Endosomal/lysosomal proton channel TMEM175 (TMEM175) in Homo sapiens [Q9BSA9]

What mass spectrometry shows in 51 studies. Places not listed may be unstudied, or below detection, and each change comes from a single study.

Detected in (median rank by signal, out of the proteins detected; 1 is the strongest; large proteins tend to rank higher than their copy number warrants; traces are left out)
• cultured adipocytes  #1200 of 6000 (1 study)
• hepatic stellate cells  #2500 of 6400 (1 study)
• hepatocytes  #2400 of 4600 (2 studies, 2100 to 2800)
• valve interstitial cells  #3200 of 7600 (1 study)
• prostate cancer organoids  #3200 of 7100 (1 study)
• peripheral blood leukemia cells  #3100 of 5800 (1 study)
• skin fibroblasts  #2800 of 4500 (1 study)
• AML cells  #3500 of 6000 (1 study)
• neutrophils  #3500 of 5000 (1 study)
• iPSC-derived macrophages  #4900 of 9100 (1 study)
• peripheral blood AML blasts  #3800 of 5500 (1 study)
• peripheral blood mononuclear cells  #4300 of 6600 (1 study)
• microglia  #4700 of 7200 (1 study)
• leukemic stem/progenitor cells  #5000 of 7800 (1 study)
• iPSC-derived retinal pigment epithelium  #4900 of 7600 (1 study)
• synovial membrane  #4700 of 7000 (1 study)
• thoracic aorta  #4700 of 6800 (1 study)
• Flp-In T-REx 293 cells  #5300 of 8300 (1 study)
• mammary xenograft tumor (Homo sapiens with Mus musculus)  #5600 of 8300 (1 study)
• mobilized peripheral blood CD34+ cells  #5800 of 8300 (1 study)
• cardiac endothelial cells  #5900 of 8400 (1 study)
• cultured cancer cells  #5800 of 8300 (1 study)

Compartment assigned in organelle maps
• Golgi apparatus, including endosome and lysosome  HCC827 cells, MCF7 cells, NCI-H322 cells, U251 cells
• lysosome  HEK293 cells, SGBS adipocytes

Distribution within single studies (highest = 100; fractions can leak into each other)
• HCC1187 cells 100, BT-549 cells 95, HCC1569 cells 64, HCC70 cells 60, down to SK-BR-3 cells 27
• T47D cells 100, MDA-MB-157 cells 65, HCC1419 cells 58, MCF7 cells 48, down to SUM149PT cells 30
• hepatocytes 100, Kupffer cells 42, hepatic stellate cells 42, liver sinusoidal endothelial cells 10
• Kasumi-10 cells 100, COG-LL-394h cells 96, TALL-104 cells 71, TMD5 cells 69, down to RPMI-8402 cells 28

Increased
• osteogenic induction for 14 days vs growth medium (day 0), mock control cells — human ASC/TERT1 adipose-derived mesenchymal stem cells carrying an empty vector — quantified only in mock day 14 (n=3)
• rosiglitazone vs solvent control — adipocytes differentiated in culture from stromal vascular fraction cells of human subcutaneous adipose tissue — 3.7-fold (n=7)
• 5 µM FRB44 vs untreated — patient-derived GNS166 glioma stem cells cultured as adherent neural stem cell cultures — 2.7-fold (n=4)
• 5 µM FRB56 vs untreated — patient-derived GNS166 glioma stem cells cultured as adherent neural stem cell cultures — 2.9-fold (n=4)
• abasic-modified miR-34a vs negative control siRNA — human HEK293T cells — 1.4-fold (n=5)
• replicative senescent vs proliferative — NP-40-soluble fraction of human IMR90 lung fibroblasts — 1.5-fold (n=4)
• replicative senescent vs proliferative, both ATP-supplemented — NP-40-soluble fraction of human IMR90 lung fibroblasts — 1.7-fold (n=4)
• replicative senescent vs proliferative — total lysate of human IMR90 lung fibroblasts — 1.7-fold (n=4)
• replicative senescence vs proliferative, both treated with 8 uM Bortezomib for 4 h — human IMR90 lung fibroblasts — 1.5-fold (n=4)
• day 17 of differentiation vs day 0 — human induced pluripotent stem cells differentiated into keratinocytes in culture — quantified only in Day 17 (n=5)
• day 3 of neuronal differentiation vs undifferentiated iPSCs — human KOLF2.1J iPSCs differentiated into neurons in culture — quantified only in day 3 (n=5)
• day 7 of neuronal differentiation vs undifferentiated iPSCs — human KOLF2.1J iPSCs differentiated into neurons in culture — quantified only in day 7 (n=5)
• day 10 of neuronal differentiation vs undifferentiated iPSCs — human KOLF2.1J iPSCs differentiated into neurons in culture — quantified only in day 10 (n=5)
• day 14 of neuronal differentiation vs undifferentiated iPSCs — human KOLF2.1J iPSCs differentiated into neurons in culture — quantified only in day 14 (n=5)
• day 4 of differentiation vs day 0 iPSCs — human Ff-I01 iPSCs differentiated into hepatocyte-like cells in 2D culture — 2.2-fold (n=2)
• day 7 of differentiation vs day 0 iPSCs — human Ff-I01 iPSCs differentiated into hepatocyte-like cells in 2D culture — 2.1-fold (n=3)
• day 9 of differentiation vs day 0 iPSCs — human Ff-I01 iPSCs differentiated into hepatocyte-like cells in 2D culture — 2.8-fold (n=3)
• day 11 of differentiation vs day 0 iPSCs — human Ff-I01 iPSCs differentiated into hepatocyte-like cells in 2D culture — 3.7-fold (n=3); this study has 3 more such comparisons
• crenolanib plus HPI-1 combination vs DMSO control — human MOLM-14 acute myeloid leukemia cells — 1.7-fold (n=3)
• RMC-7977 (168 h) vs DMSO — human PANC-1 pancreatic cancer cells — 2-fold (n=3)
• 500 nM brequinar (7 days) vs DMSO — human PaTu-8902 pancreatic cancer cells — 2.1-fold (n=3)
• 5 uM brequinar (7 days) vs DMSO — human PaTu-8902 pancreatic cancer cells — 1.4-fold (n=3)
• differentiation for 10 days vs undifferentiated, wild type — human SH-SY5Y neuroblastoma cells — 1.6-fold (n=3)
• aging vs control — human WI-38 fibroblast cells — 2.5-fold

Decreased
• auxin-induced UPF1 depletion (24 h) vs DMSO — human HCT116 cells with auxin-inducible degron-tagged UPF1 — 1.7-fold (n=4)
• 10 µM DUBTAC A1 (48 h) vs DMSO — human Huh7 cells — 2.4-fold (n=3)
• iPSC 201B7 vs parental dermal fibroblasts — human induced pluripotent stem cells 201B7 vs human dermal fibroblasts HDF1388 in culture — quantified only in Fibroblasts (n=3)
• ATP6V1E1 knockdown vs non-targeting control — lysosomes isolated by Lyso-IP from human K562 CRISPRi cells (total lysosomal extract) — 2-fold (n=3)
• large cell neuroendocrine carcinoma vs adenocarcinoma — early-stage non-small cell lung cancer tumours — 1.4-fold (n=10)
• A-83-01 vs no inhibitor, both with TGFb — human LX2 hepatic stellate cells — 1.6-fold (n=3)
• JNJ-64619178 plus indisulam (96 h) vs DMSO — human PSN1 pancreatic cancer cells — 1.6-fold (n=8)
• rosiglitazone vs DMSO (8 days) — in vitro differentiated human SGBS adipocytes — 1.5-fold (n=3)
• 10 µM TBBPA vs DMSO (8 days) — in vitro differentiated human SGBS adipocytes — 1.8-fold (n=4)
• 10 µM TBBPS vs DMSO (8 days) — in vitro differentiated human SGBS adipocytes — 1.8-fold (n=4)
• 10 µM TCBPA vs DMSO (8 days) — in vitro differentiated human SGBS adipocytes — 2.2-fold (n=4)
• 10 µM TCBPS vs DMSO (8 days) — in vitro differentiated human SGBS adipocytes — 1.7-fold (n=4)
• temozolomide for 6 days vs untreated — human U251 glioblastoma cells under continuous temozolomide treatment — 1.8-fold (n=5)
• TBXT-inhibiting DARPin D4 vs control DARPin E3_5, both with non-targeting sgRNA — human UM-Chor1 chordoma cells expressing Cas9 — 1.6-fold (n=3)

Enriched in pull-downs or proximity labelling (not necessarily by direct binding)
• PRICKLE2 miniTurboID vs miniTurboID alone — streptavidin pull-downs of biotinylated proteins from human HEK293 T-REx cells expressing miniTurboID-V5 — 5.3-fold (n=5)
• PRICKLE3 miniTurboID vs miniTurboID alone — streptavidin pull-downs of biotinylated proteins from human HEK293 T-REx cells expressing miniTurboID-V5 — 6.6-fold (n=5)

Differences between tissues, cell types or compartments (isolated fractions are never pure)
• late vs early endosomes, infected without amphotericin B — Homo sapiens A549 cells — 4.8-fold higher (n=3)
• membrane/organelle fraction vs cytosol, resting cells — Homo sapiens CD4+ T cells — 5.7-fold higher (n=3)
• liver sinusoidal endothelial cells vs hepatocytes — Homo sapiens — 9.8-fold lower (n=3)